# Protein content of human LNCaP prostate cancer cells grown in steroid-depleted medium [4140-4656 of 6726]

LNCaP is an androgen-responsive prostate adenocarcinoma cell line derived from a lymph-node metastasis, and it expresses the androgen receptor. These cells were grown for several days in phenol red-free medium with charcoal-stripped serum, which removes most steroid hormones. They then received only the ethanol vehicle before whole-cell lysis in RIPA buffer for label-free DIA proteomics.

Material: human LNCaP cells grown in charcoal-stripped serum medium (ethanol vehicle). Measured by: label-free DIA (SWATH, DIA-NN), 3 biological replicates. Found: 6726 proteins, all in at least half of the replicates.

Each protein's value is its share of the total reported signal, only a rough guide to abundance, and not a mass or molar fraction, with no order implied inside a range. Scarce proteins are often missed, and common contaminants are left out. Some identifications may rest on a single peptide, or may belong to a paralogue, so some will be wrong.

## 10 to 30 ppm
- 1-acylglycerol-3-phosphate O-acyltransferase ABHD5 (ABHD5)
- Active breakpoint cluster region-related protein (ABR)
- Activator of basal transcription 1 (ABT1)
- Lysophosphatidic acid phosphatase type 6 (ACP6)
- Malonate--CoA ligase ACSF3, mitochondrial (ACSF3)
- Adenosine deaminase (ADA)
- N(4)-(beta-N-acetylglucosaminyl)-L-asparaginase (AGA)
- Glycogen debranching enzyme (AGL)
- Protein argonaute-1 (AGO1)
- Alkyldihydroxyacetonephosphate synthase, peroxisomal (AGPS)
- Adenosylhomocysteinase 3 (AHCYL2)
- AFG2-interacting ribosome maturation factor (AIRIM)
- RAC-alpha serine/threonine-protein kinase (AKT1)
- Delta-aminolevulinic acid dehydratase (ALAD)
- Dol-P-Glc:Glc(2)Man(9)GlcNAc(2)-PP-Dol alpha-1,2-glucosyltransferase (ALG10)
- Alpha-1,3/1,6-mannosyltransferase ALG2 (ALG2)
- Alpha-1,2-mannosyltransferase ALG9 (ALG9)
- Anaphase-promoting complex subunit 5 (ANAPC5)
- Ankyrin repeat and LEM domain-containing protein 2 (ANKLE2)
- Serine/threonine-protein phosphatase 6 regulatory ankyrin repeat subunit A (ANKRD28)
- Arf-GAP with Rho-GAP domain, ANK repeat and PH domain-containing protein 1 (ARAP1)
- Brefeldin A-inhibited guanine nucleotide-exchange protein 2 (ARFGEF2)
- Rho GTPase-activating protein 17 (ARHGAP17)
- Rho GTPase-activating protein 19 (ARHGAP19)
- Rho GTPase-activating protein 35 (ARHGAP35)
- Rho GTPase-activating protein 5 (ARHGAP5)
- Rho guanine nucleotide exchange factor 1 (ARHGEF1)
- E3 ubiquitin-protein ligase ARIH2 (ARIH2)
- ADP-ribosylation factor-like protein 6 (ARL6)
- ADP-ribosylation factor-like protein 6-interacting protein 6 (ARL6IP6)
- Armadillo-like helical domain-containing protein 3 (ARMH3)
- Arf-GAP with SH3 domain, ANK repeat and PH domain-containing protein 1 (ASAP1)
- Activating signal cointegrator 1 complex subunit 2 (ASCC2)
- ASNSD1 upstream open reading frame protein (ASDURF)
- Arginyl-tRNA--protein transferase 1 (ATE1)
- Atlastin-2 (ATL2)
- Atrophin-1 (ATN1)
- ATP synthase peripheral stalk subunit F6, mitochondrial (ATP5PF)
- Cell death regulator Aven (AVEN)
- BAG family molecular chaperone regulator 1 (BAG1)
- 2-oxoisovalerate dehydrogenase subunit beta, mitochondrial (BCKDHB)
- Breakpoint cluster region protein (BCR)
- Protein bicaudal D homolog 2 (BICD2)
- BH3-interacting domain death agonist (BID)
- Dual E2 ubiquitin-conjugating enzyme/E3 ubiquitin-protein ligase BIRC6 (BIRC6)
- Biogenesis of lysosome-related organelles complex 1 subunit 3 (BLOC1S3)
- Biogenesis of lysosome-related organelles complex 1 subunit 4 (BLOC1S4)
- Polycomb complex protein BMI-1 (BMI1)
- BLOC-1-related complex subunit 7 (BORCS7)
- Bromodomain-containing protein 7 (BRD7)
- UPF0690 protein C1orf52 (C1orf52)
- UPF0538 protein C2orf76 (C2orf76)
- UPF0415 protein C7orf25 (C7orf25)
- Calcium/calmodulin-dependent protein kinase type II subunit beta (CAMK2B)
- Guided entry of tail-anchored proteins factor CAMLG (CAMLG)
- Calpain-2 catalytic subunit (CAPN2)
- Calpain-5 (CAPN5)
- Caspase-2 (CASP2)
- E3 ubiquitin-protein ligase Hakai (CBLL1)
- Coiled-coil and C2 domain-containing protein 1B (CC2D1B)
- Coiled-coil domain-containing protein 137 (CCDC137)
- Coiled-coil domain-containing protein 43 (CCDC43)
- G2/mitotic-specific cyclin-B2 (CCNB2)
- Cyclin-D1-binding protein 1 (CCNDBP1)
- Vacuolar fusion protein CCZ1 homolog B (CCZ1B/CCZ1)
- Cell division cycle protein 20 homolog (CDC20)
- Hsp90 co-chaperone Cdc37-like 1 (CDC37L1)
- Cdc42 effector protein 4 (CDC42EP4)
- Borealin (CDCA8)
- Cyclin-dependent kinase 12 (CDK12)
- Cyclin-dependent kinase 19 (CDK19)
- Cyclin-dependent kinase 7 (CDK7)
- Centromere protein M (CENPM)
- Centrosomal protein of 131 kDa (CEP131)
- Ceramide synthase 4 (CERS4)
- Cilia- and flagella-associated protein 298 (CFAP298)
- Cingulin (CGN)
- Chromatin assembly factor 1 subunit A (CHAF1A)
- Choline dehydrogenase, mitochondrial (CHDH)
- Carbohydrate sulfotransferase 14 (CHST14)
- Chromosome transmission fidelity protein 18 homolog (CHTF18)
- Cytosolic iron-sulfur assembly component 2A (CIAO2A)
- Protein CIP2A (CIP2A)
- Cip1-interacting zinc finger protein (CIZ1)
- H(+)/Cl(-) exchange transporter 7 (CLCN7)
- Clavesin-2 (CLVS2)
- Metal transporter CNNM4 (CNNM4)
- CCR4-NOT transcription complex subunit 10 (CNOT10)
- Collagen alpha-1(VI) chain (COL6A1)
- COMM domain-containing protein 7 (COMMD7)
- Coordinator of PRMT5 and differentiation stimulator (COPRS)
- Coronin-2A (CORO2A)
- Cytochrome c oxidase assembly protein COX18, mitochondrial (COX18)
- Cysteine-rich protein 2 (CRIP2)
- Casein kinase I isoform gamma-3 (CSNK1G3)
- CTD nuclear envelope phosphatase 1 (CTDNEP1)
- CTD small phosphatase-like protein 2 (CTDSPL2)
- CUE domain-containing protein 2 (CUEDC2)
- Homeobox protein cut-like 1 (CUX1)
- Coxsackievirus and adenovirus receptor (CXADR)
- Uncharacterized protein CXorf38 (CXorf38)
- Death domain-associated protein 6 (DAXX)
- DDB1- and CUL4-associated factor 16 (DCAF16)
- Deoxycytidylate deaminase (DCTD)
- Dynactin subunit 6 (DCTN6)
- D-glutamate cyclase, mitochondrial (DGLUCY)
- ATP-dependent RNA helicase DHX8 (DHX8)
- Disco-interacting protein 2 homolog B (DIP2B)
- Divergent protein kinase domain 2A (DIPK2A)
- Distal membrane-arm assembly complex protein 2 (DMAC2)
- DnaJ homolog subfamily B member 14 (DNAJB14)
- DnaJ homolog subfamily B member 6 (DNAJB6)
- DnaJ homolog subfamily C member 1 (DNAJC1)
- DnaJ homolog subfamily C member 10 (DNAJC10)
- DnaJ homolog subfamily C member 3 (DNAJC3)
- DnaJ homolog subfamily C member 5 (DNAJC5)
- UDP-N-acetylglucosamine--dolichyl-phosphate N-acetylglucosaminephosphotransferase (DPAGT1)
- 2-(3-amino-3-carboxypropyl)histidine synthase subunit 1 (DPH1)
- Sister chromatid cohesion protein DCC1 (DSCC1)
- Kinetochore-associated protein DSN1 homolog (DSN1)
- Dystrobrevin beta (DTNB)
- E2F-associated phosphoprotein (EAPP)
- Protein ecdysoneless homolog (ECD)
- Protein-lysine N-methyltransferase EEF2KMT (EEF2KMT)
- Endonuclease/exonuclease/phosphatase family domain-containing protein 1 (EEPD1)
- Protein EFR3 homolog A (EFR3A)
- Histone-lysine N-methyltransferase EHMT1 (EHMT1)
- Probable RNA-binding protein EIF1AD (EIF1AD)
- Eukaryotic translation initiation factor 2D (EIF2D)
- Engulfment and cell motility protein 3 (ELMO3)
- Elongator complex protein 6 (ELP6)
- Echinoderm microtubule-associated protein-like 3 (EML3)
- Ectonucleoside triphosphate diphosphohydrolase 6 (ENTPD6)
- Band 4.1-like protein 4B (EPB41L4B)
- Ephrin type-B receptor 4 (EPHB4)
- Epsin-2 (EPN2)
- Epsin-3 (EPN3)
- General transcription and DNA repair factor IIH helicase/translocase subunit XPB (ERCC3)
- DNA repair endonuclease XPF (ERCC4)
- DNA excision repair protein ERCC-6 (ERCC6)
- Electron transfer flavoprotein regulatory factor 1 (ETFRF1)
- Exocyst complex component 1 (EXOC1)
- Exocyst complex component 5 (EXOC5)
- Protein phosphatase EYA3 (EYA3)
- Histone-lysine N-methyltransferase EZH2 (EZH2)
- Fas apoptotic inhibitory molecule 1 (FAIM)
- Constitutive coactivator of peroxisome proliferator-activated receptor gamma (FAM120B)
- Protein FAM168A (FAM168A)
- Protein FAM210B, mitochondrial (FAM210B)
- Protein FAM216A (FAM216A)
- Protein FAM241B (FAM241B)
- Protein FAM3A (FAM3A)
- F-box only protein 38 (FBXO38)
- F-box only protein 4 (FBXO4)
- F-box only protein 6 (FBXO6)
- FGFR1 oncogene partner 2 (FGFR1OP2)
- FHF complex subunit HOOK-interacting protein 2B (FHIP2B)
- Choline/ethanolamine transporter FLVCR1 (FLVCR1)
- Protein farnesyltransferase subunit beta (FNTB)
- Forkhead box protein K2 (FOXK2)
- Fascin (FSCN1)
- Glutamine amidotransferase-like class 1 domain-containing protein 1 (GATD1)
- GRIP and coiled-coil domain-containing protein 2 (GCC2)
- Intron Large complex component GCFC2 (GCFC2)
- Ganglioside-induced differentiation-associated protein 1 (GDAP1)
- Lysophospholipase D GDPD1 (GDPD1)
- Guided entry of tail-anchored proteins factor 1 (GET1)
- Glycerol kinase (GK)
- mRNA export factor GLE1 (GLE1)
- Golgi-associated plant pathogenesis-related protein 1 (GLIPR2)
- Geminin (GMNN)
- Guanine nucleotide-binding protein G(i) subunit alpha-2 (GNAI2)
- Guanine nucleotide-binding protein subunit beta-like protein 1 (GNB1L)
- Golgin subfamily A member 7 (GOLGA7)
- Golgi integral membrane protein 4 (GOLIM4)
- Golgi reassembly-stacking protein 1 (GORASP1)
- Glycerophosphocholine phosphodiesterase GPCPD1 (GPCPD1)
- Protein GPR107 (GPR107)
- Genetic suppressor element 1 (GSE1)
- Glycogen synthase kinase-3 alpha (GSK3A)
- General transcription factor IIH subunit 3 (GTF2H3)
- HAUS augmin-like complex subunit 4 (HAUS4)
- HAUS augmin-like complex subunit 6 (HAUS6)
- HAUS augmin-like complex subunit 8 (HAUS8)
- HEAT repeat-containing protein 6 (HEATR6)
- Probable E3 ubiquitin-protein ligase HECTD4 (HECTD4)
- Lymphoid-specific helicase (HELLS)
- Huntingtin-interacting protein 1 (HIP1)
- SWI/SNF-related matrix-associated actin-dependent regulator of chromatin subfamily E member 1-related (HMG20B)
- Hyaluronan mediated motility receptor (HMMR)
- Homer protein homolog 2 (HOMER2)
- 3 beta-hydroxysteroid dehydrogenase type 7 (HSD3B7)
- Interferon-related developmental regulator 2 (IFRD2)
- Intraflagellar transport protein 22 homolog (IFT22)
- Intraflagellar transport protein 74 homolog (IFT74)
- Inverted formin-2 (INF2)
- Integrator complex subunit 10 (INTS10)
- Integrator complex subunit 12 (INTS12)
- Integrator complex subunit 4 (INTS4)
- Integrator complex subunit 5 (INTS5)
- Interferon regulatory factor 2-binding protein 1 (IRF2BP1)
- Interferon regulatory factor 2-binding protein 2 (IRF2BP2)
- Inositol 1,4,5-trisphosphate-gated calcium channel ITPR3 (ITPR3)
- Intersectin-2 (ITSN2)
- JmjC domain-containing protein 8 (JMJD8)
- Katanin p60 ATPase-containing subunit A1 (KATNA1)
- Kelch repeat and BTB domain-containing protein 6 (KBTBD6)
- Small conductance calcium-activated potassium channel protein 2 (KCNN2)
- Lysine-specific demethylase 5C (KDM5C)
- Lysine-specific demethylase 6A (KDM6A)
- Kinesin-like protein KIF20A (KIF20A)
- Kinesin-like protein KIF2C (KIF2C)
- Chromosome-associated kinesin KIF4A (KIF4A)
- Kinesin-like protein KIFC1 (KIFC1)
- Kinesin light chain 4 (KLC4)
- Kelch domain-containing protein 4 (KLHDC4)
- Kallikrein-2 (KLK2)
- Lysophosphatidylcholine acyltransferase 1 (LPCAT1)
- Protein LRATD2 (LRATD2)
- DISP complex protein LRCH3 (LRCH3)
- Leucine-rich repeat flightless-interacting protein 2 (LRRFIP2)
- U6 snRNA-associated Sm-like protein LSm5 (LSM5)
- Putative RNA-binding protein Luc7-like 1 (LUC7L)
- Tyrosine-protein kinase Lyn (LYN)
- LYR motif-containing protein 1 (LYRM1)
- Melanoma-associated antigen C2 (MAGEC2)
- Microtubule-associated protein 1 light chain 3 beta 2 (MAP1LC3B2/MAP1LC3B)
- Dual specificity mitogen-activated protein kinase kinase 7 (MAP2K7)
- Microtubule-associated protein 9 (MAP9)
- Mitogen-activated protein kinase 9 (MAPK9)
- MAP/microtubule affinity-regulating kinase 3 (MARK3)
- Metallo-beta-lactamase domain-containing protein 1 (MBLAC1)
- MAPK regulated corepressor interacting protein 2 (MCRIP2)
- MTOR-associated protein MEAK7 (MEAK7)
- Mediator of RNA polymerase II transcription subunit 27 (MED27)
- Mediator of RNA polymerase II transcription subunit 6 (MED6)
- Ribosome assembly protein METTL17, mitochondrial (METTL17)
- tRNA N(3)-cytidine methyltransferase METTL2A (METTL2A)
- tRNA N(3)-cytidine methyltransferase METTL2B (METTL2B)
- RNA-binding protein MEX3A (MEX3A)
- Mitochondrial fission factor (MFF)
- Lysosomal dipeptide transporter MFSD1 (MFSD1)
- Major facilitator superfamily domain-containing protein 3 (MFSD3)
- Molybdate-anion transporter (MFSD5)
- Methylmalonic aciduria type A protein, mitochondrial (MMAA)
- CDK-activating kinase assembly factor MAT1 (MNAT1)
- Molybdenum cofactor sulfurase (MOCOS)
- Myelin protein zero-like protein 1 (MPZL1)
- MRG/MORF4L-binding protein (MRGBP)
- rRNA methyltransferase 2, mitochondrial (MRM2)
- Large ribosomal subunit protein bL32m (MRPL32)
- Small ribosomal subunit protein uS14m (MRPS14)
- NADH-ubiquinone oxidoreductase chain 5 (MT-ND5)
- Transcription termination factor 4, mitochondrial (MTERF4)
- Mitochondrial fission regulator 1 (MTFR1)
- Mitochondrial ribosome-associated GTPase 1 (MTG1)
- Mitochondrial ribosome-associated GTPase 2 (MTG2)
- Methenyltetrahydrofolate synthase domain-containing protein (MTHFSD)
- Translation initiation factor IF-2, mitochondrial (MTIF2)
- Phosphatidylinositol-3-phosphate phosphatase MTMR1 (MTMR1)
- Phosphatidylinositol-3,5-bisphosphate 3-phosphatase MTMR2 (MTMR2)
- Adenine DNA glycosylase (MUTYH)
- N-alpha-acetyltransferase 20 (NAA20)
- N-acetylated-alpha-linked acidic dipeptidase 2 (NAALAD2)
- H/ACA ribonucleoprotein complex non-core subunit NAF1 (NAF1)
- Neuron navigator 1 (NAV1)
- Condensin-2 complex subunit D3 (NCAPD3)
- Nuclear receptor coactivator 2 (NCOA2)
- NADH dehydrogenase [ubiquinone] flavoprotein 3, mitochondrial (NDUFV3)
- Endonuclease 8-like 2 (NEIL2)
- Nuclear factor NF-kappa-B p100 subunit (NFKB2)
- NF-kappa-B inhibitor alpha (NFKBIA)
- Neuroguidin (NGDN)
- Nicotinamide/nicotinic acid mononucleotide adenylyltransferase 1 (NMNAT1)
- Nitric oxide-associated protein 1 (NOA1)
- NPC intracellular cholesterol transporter 1 (NPC1)
- Neural proliferation differentiation and control protein 1 (NPDC1)
- Nuclear receptor subfamily 2 group F member 6 (NR2F6)
- Histone-lysine N-methyltransferase NSD2 (NSD2)
- Non-structural maintenance of chromosomes element 3 homolog (NSMCE3)
- Endonuclease III-like protein 1 (NTHL1)
- NEDD8 ultimate buster 1 (NUB1)
- Iron-sulfur cluster transfer protein NUBPL (NUBPL)
- Nucleoside diphosphate-linked moiety X motif 6 (NUDT6)
- Numb-like protein (NUMBL)
- Protein odr-4 homolog (ODR4)
- Metalloendopeptidase OMA1, mitochondrial (OMA1)
- Origin recognition complex subunit 5 (ORC5)
- Oxysterol-binding protein-related protein 11 (OSBPL11)
- Oxysterol-binding protein-related protein 1 (OSBPL1A)
- Protein OSCP1 (OSCP1)
- Osteopetrosis-associated transmembrane protein 1 (OSTM1)
- PPP2R1A-PPP2R2A-interacting phosphatase regulator 1 (PABIR1)
- Pantothenate kinase 2, mitochondrial (PANK2)
- 4'-phosphopantetheine phosphatase (PANK4)
- InaD-like protein (PATJ)
- Protein PAT1 homolog 1 (PATL1)
- PAX3- and PAX7-binding protein 1 (PAXBP1)
- Propionyl-CoA carboxylase beta chain, mitochondrial (PCCB)
- Phosphatidylethanolamine N-methyltransferase (PEMT)
- Prefoldin subunit 4 (PFDN4)
- Polyhomeotic-like protein 3 (PHC3)
- Lysine-specific demethylase PHF2 (PHF2)
- Phosphatidylinositol 4-kinase type 2-alpha (PI4K2A)
- PRKCA-binding protein (PICK1)
- GPI ethanolamine phosphate transferase 3, catalytic subunit (PIGO)
- Phosphatidylinositol 4-phosphate 3-kinase C2 domain-containing subunit alpha (PIK3C2A)
- Phosphatidylinositol 3-kinase catalytic subunit type 3 (PIK3C3)
- Phosphatidylinositol 4,5-bisphosphate 3-kinase catalytic subunit beta isoform (PIK3CB)
- Phosphatidylinositol 3-kinase regulatory subunit beta (PIK3R2)
- Phosphatidylinositol 5-phosphate 4-kinase type-2 beta (PIP4K2B)
- Phosphatidylinositol 4-phosphate 5-kinase type-1 alpha (PIP5K1A)
- Phosphatidylserine decarboxylase proenzyme, mitochondrial (PISD)
- 1-phosphatidylinositol 4,5-bisphosphate phosphodiesterase beta-3 (PLCB3)
- Pleckstrin homology domain-containing family F member 1 (PLEKHF1)
- Pleckstrin homology domain-containing family F member 2 (PLEKHF2)
- Phospholipid phosphatase 3 (PLPP3)
- Plastin-1 (PLS1)
- Polyamine-modulated factor 1 (PMF1)
- PMS1 protein homolog 1 (PMS1)
- Patatin-like phospholipase domain-containing protein 6 (PNPLA6)
- Protein O-glucosyltransferase 1 (POGLUT1)
- DNA-directed RNA polymerase III subunit RPC2 (POLR3B)
- DNA-directed RNA polymerase III subunit RPC4 (POLR3D)
- DNA-directed RNA polymerase III subunit RPC7 (POLR3G)
- DNA-directed RNA polymerase, mitochondrial (POLRMT)
- Protein O-linked-mannose beta-1,2-N-acetylglucosaminyltransferase 1 (POMGNT1)
- Protein O-linked-mannose beta-1,4-N-acetylglucosaminyltransferase 2 (POMGNT2)
- POU domain, class 2, transcription factor 1 (POU2F1)
- Liprin-beta-1 (PPFIBP1)
- Periphilin-1 (PPHLN1)
- Protein phosphatase 1F (PPM1F)
- Calcineurin subunit B type 1 (PPP3R1)
- Serine/threonine-protein phosphatase 4 regulatory subunit 3B (PPP4R3B)
- Serine/threonine-protein phosphatase 6 regulatory subunit 1 (PPP6R1)
- PR domain zinc finger protein 10 (PRDM10)
- 5'-AMP-activated protein kinase subunit gamma-1 (PRKAG1)
- cAMP-dependent protein kinase type II-beta regulatory subunit (PRKAR2B)
- Proteasome assembly chaperone 4 (PSMG4)
- 6-pyruvoyl tetrahydrobiopterin synthase (PTS)
- Pseudouridine-5'-phosphatase (PUDP)
- R3H and coiled-coil domain-containing protein 1 (R3HCC1)
- Ras-related protein Rab-23 (RAB23)
- Ras-related protein Rab-2B (RAB2B)
- GEL complex subunit OPTI (RAB5IF)
- Rac GTPase-activating protein 1 (RACGAP1)
- Ran-binding protein 10 (RANBP10)
- Rap guanine nucleotide exchange factor 6 (RAPGEF6)
- E3 ubiquitin-protein ligase RBBP6 (RBBP6)
- RNA-binding motif protein, X-linked 2 (RBMX2)
- RNA binding motif protein, X-linked-like-1 (RBMXL1)
- Reticulocalbin-3 (RCN3)
- Receptor expression-enhancing protein 3 (REEP3)
- Receptor expression-enhancing protein 4 (REEP4)
- RAB11-binding protein RELCH (RELCH)
- RalBP1-associated Eps domain-containing protein 1 (REPS1)
- Reticulophagy regulator 3 (RETREG3)
- All-trans-retinol 13,14-reductase (RETSAT)
- Rhophilin-2 (RHPN2)
- RAD50-interacting protein 1 (RINT1)
- Serine/threonine-protein kinase RIO2 (RIOK2)
- Rho family-interacting cell polarization regulator 1 (RIPOR1)
- RecQ-mediated genome instability protein 2 (RMI2)
- E3 ubiquitin-protein ligase RNF10 (RNF10)
- Putative RNA polymerase II subunit B1 CTD phosphatase RPAP2 (RPAP2)
- Ribulose-phosphate 3-epimerase (RPE)
- Ribonuclease P protein subunit p40 (RPP40)
- Ribosomal protein S6 kinase beta-1 (RPS6KB1)
- Pseudouridylate synthase RPUSD4, mitochondrial (RPUSD4)
- Replication termination factor 2 (RTF2)
- Retrotransposon Gag-like protein 8A (RTL8A)
- Retinoic acid receptor RXR-alpha (RXRA)
- SAC3 domain-containing protein 1 (SAC3D1)
- Syntenin-1 (SDCBP)
- Signal peptidase complex catalytic subunit SEC11C (SEC11C)
- O-phosphoseryl-tRNA(Sec) selenium transferase (SEPSECS)
- Probable helicase senataxin (SETX)
- NAD-dependent protein deacetylase sirtuin-2 (SIRT2)
- NAD-dependent protein deacetylase sirtuin-3, mitochondrial (SIRT3)
- Superkiller complex protein 2 (SKIC2)
- Reduced folate transporter (SLC19A1)
- Peroxisomal membrane protein PMP34 (SLC25A17)
- Solute carrier family 25 member 32 (SLC25A32)
- Equilibrative nucleoside transporter 1 (SLC29A1)
- Nucleotide sugar transporter SLC35B4 (SLC35B4)
- Solute carrier family 35 member E1 (SLC35E1)
- Sodium-coupled neutral amino acid symporter 1 (SLC38A1)
- Sodium-coupled neutral amino acid symporter 2 (SLC38A2)
- Zinc transporter ZIP3 (SLC39A3)
- Solute carrier family 67 member A1 (SLC67A1)
- Y+L amino acid transporter 2 (SLC7A6)
- Mothers against decapentaplegic homolog 5 (SMAD5)
- Structural maintenance of chromosomes protein 5 (SMC5)
- Small integral membrane protein 12 (SMIM12)
- Small integral membrane protein 26 (SMIM26)
- Smoothelin (SMTN)
- Protein-lysine N-trimethyltransferase SMYD5 (SMYD5)
- Sorting nexin-4 (SNX4)
- Spastin (SPAST)
- Serine/arginine-rich splicing factor 4 (SRSF4)
- Protein phosphatase Slingshot homolog 3 (SSH3)
- Protein SSX2 (SSX2)
- Signal transducing adapter molecule 2 (STAM2)
- StAR-related lipid transfer protein 7, mitochondrial (STARD7)
- Signal transducer and activator of transcription 5B (STAT5B)
- Double-stranded RNA-binding protein Staufen homolog 2 (STAU2)
- STING ER exit protein (STEEP1)
- Striatin-4 (STRN4)
- Syntaxin-18 (STX18)
- Syntaxin-8 (STX8)
- Syntaxin-binding protein 1 (STXBP1)
- Syntaxin-binding protein 2 (STXBP2)
- Syntaxin-binding protein 5 (STXBP5)
- SURP and G-patch domain-containing protein 1 (SUGP1)
- SUN domain-containing protein 1 (SUN1)
- Polycomb protein SUZ12 (SUZ12)
- Synaptogyrin-1 (SYNGR1)
- Synergin gamma (SYNRG)
- Protein SYS1 homolog (SYS1)
- Transforming acidic coiled-coil-containing protein 2 (TACC2)
- Transforming acidic coiled-coil-containing protein 3 (TACC3)
- Transcription initiation factor TFIID subunit 5 (TAF5)
- Transcription initiation factor TFIID subunit 6 (TAF6)
- Phosphatidate cytidylyltransferase, mitochondrial (TAMM41)
- Serine/threonine-protein kinase TAO2 (TAOK2)
- Threonine--tRNA ligase 2, cytoplasmic (TARS3)
- TBC1 domain family member 4 (TBC1D4)
- Tandem C2 domains nuclear protein (TC2N)
- Transcription factor 20 (TCF20)
- Tectonic-3 (TCTN3)
- Tudor domain-containing protein 3 (TDRD3)
- Tudor and KH domain-containing protein (TDRKH)
- Tectonin beta-propeller repeat-containing protein 1 (TECPR1)
- Telomeric repeat-binding factor 2 (TERF2)
- Transcription factor E3 (TFE3)
- THAP domain-containing protein 11 (THAP11)
- Thymidine kinase 2, mitochondrial (TK2)
- TLC domain-containing protein 1 (TLCD1)
- Voltage-gated chloride channel TMC4 (TMC4)
- Transmembrane protein 115 (TMEM115)
- Transmembrane protein 181 (TMEM181)
- Transmembrane protein 184A (TMEM184A)
- Transmembrane protein 256 (TMEM256)
- Transmembrane protein 65 (TMEM65)
- Tumor necrosis factor alpha-induced protein 3 (TNFAIP3)
- Tonsoku-like protein (TONSL)
- Torsin-1A (TOR1A)
- Torsin-1B (TOR1B)
- Tripeptidyl-peptidase 2 (TPP2)
- Tumor protein p63-regulated gene 1-like protein (TPRG1L)
- Tumor necrosis factor receptor type 1-associated DEATH domain protein (TRADD)
- Trafficking protein particle complex subunit 11 (TRAPPC11)
- Trafficking protein particle complex subunit 6B (TRAPPC6B)
- E3 ubiquitin-protein ligase TRIM21 (TRIM21)
- E3 ubiquitin-protein ligase TRIM56 (TRIM56)
- TRIO and F-actin-binding protein (TRIOBP)
- Activating signal cointegrator 1 (TRIP4)
- tRNA methyltransferase 10 homolog A (TRMT10A)
- tRNA (guanine(10)-N(2))-methyltransferase TRMT11 (TRMT11)
- tRNA (adenine(58)-N(1))-methyltransferase catalytic subunit TRMT61A (TRMT61A)
- Transformation/transcription domain-associated protein (TRRAP)
- Pseudouridylate synthase TRUB2, mitochondrial (TRUB2)
- Testis-specific Y-encoded protein 9 (TSPY9/TSPY2/TSPY3/…)
- Tetratricopeptide repeat protein 5 (TTC5)
- Gamma-tubulin complex component 6 (TUBGCP6)
- Terminal uridylyltransferase 7 (TUT7)
- Golgi apparatus membrane protein TVP23 homolog B (TVP23B)
- Thioredoxin domain-containing protein 11 (TXNDC11)
- Uveal autoantigen with coiled-coil domains and ankyrin repeats (UACA)
- UDP-N-acetylhexosamine pyrophosphorylase-like protein 1 (UAP1L1)
- Upstream-binding protein 1 (UBP1)
- E3 ubiquitin-protein ligase UBR1 (UBR1)
- Uridine-cytidine kinase 1 (UCK1)
- Uridine-cytidine kinase-like 1 (UCKL1)
- Ufm1-specific protease 2 (UFSP2)
- Serine/threonine-protein kinase ULK3 (ULK3)
- Cytochrome b-c1 complex subunit 10 (UQCR11)
- Nucleolar pre-ribosomal-associated protein 1 (URB1)
- Ubiquitin-related modifier 1 (URM1)
- Vesicle transport protein USE1 (USE1)
- Ubiquitin carboxyl-terminal hydrolase 16 (USP16)
- Ubiquitin carboxyl-terminal hydrolase 3 (USP3)
- Ubiquitin carboxyl-terminal hydrolase 30 (USP30)
- Ubiquitin carboxyl-terminal hydrolase 48 (USP48)
- Ubiquitin carboxyl-terminal hydrolase 8 (USP8)
- Protein VAC14 homolog (VAC14)
- Tubulinyl-Tyr carboxypeptidase 1 (VASH1)
- Vasodilator-stimulated phosphoprotein (VASP)
- Guanine nucleotide exchange factor VAV2 (VAV2)
- Vezatin (VEZT)
- Vacuolar ATPase assembly protein VMA12 (VMA12)
- Vacuolar ATPase assembly protein VMA22 (VMA22)
- Vacuolar protein sorting-associated protein 52 homolog (VPS52)
- Vacuolar protein sorting-associated protein 53 homolog (VPS53)
- von Willebrand factor A domain-containing protein 8 (VWA8)
- WD repeat-containing protein 41 (WDR41)
- WD repeat domain phosphoinositide-interacting protein 3 (WDR45B)
- WD repeat-containing protein 54 (WDR54)
- WD repeat-containing protein 7 (WDR7)
- Integrator complex assembly factor WDR73 (WDR73)
- WD repeat-containing protein 89 (WDR89)
- WD repeat-containing protein 91 (WDR91)
- WAS/WASL-interacting protein family member 2 (WIPF2)
- Protein KIBRA (WWC1)
- E3 ubiquitin-protein ligase XIAP (XIAP)
- DNA repair protein complementing XP-A cells (XPA)
- Zinc finger and BTB domain-containing protein 7B (ZBTB7B)
- Zinc finger CCCH domain-containing protein 13 (ZC3H13)
- Zinc finger CCCH domain-containing protein 4 (ZC3H4)
- Zinc finger CCCH domain-containing protein 7B (ZC3H7B)
- Zinc finger CCCH-type antiviral protein 1-like (ZC3HAV1L)
- Zinc finger protein 330 (ZNF330)
- Zinc finger protein 512 (ZNF512)
- Zinc finger protein 579 (ZNF579)
- Zinc finger protein 830 (ZNF830)
- Protein zwilch homolog (ZWILCH)
- Zinc finger ZZ-type and EF-hand domain-containing protein 1 (ZZEF1)